# Oryza sativa OsJ_25852 – Succinate dehydrogenase [ubiquinone] iron-sulfur subunit, mitochondrial

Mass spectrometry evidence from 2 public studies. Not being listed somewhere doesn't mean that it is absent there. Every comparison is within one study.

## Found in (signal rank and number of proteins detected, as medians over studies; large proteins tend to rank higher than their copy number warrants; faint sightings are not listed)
- leaf	rank 1300 of 9100 (2 studies, 570 to 2100)
- seed	rank 1400 of 6000 (1 study)

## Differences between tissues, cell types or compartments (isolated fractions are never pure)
- seed vs leaf [Oryza sativa]: 2.6x lower (n=3)